Title: LOC107899272, UDP-glucuronate decarboxylase, Gossypium hirsutum [A0A1U8IQN1]

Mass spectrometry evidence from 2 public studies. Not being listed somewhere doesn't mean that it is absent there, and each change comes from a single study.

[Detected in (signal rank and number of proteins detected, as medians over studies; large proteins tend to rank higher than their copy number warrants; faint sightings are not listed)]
mature pollen	no. 210 of 4400 (1 study)
pollen	no. 320 of 810 (1 study)
pollen, binucleate microspore stage	no. 1100 of 4500 (1 study)
pollen, uninucleate microspore stage	no. 2800 of 4400 (1 study)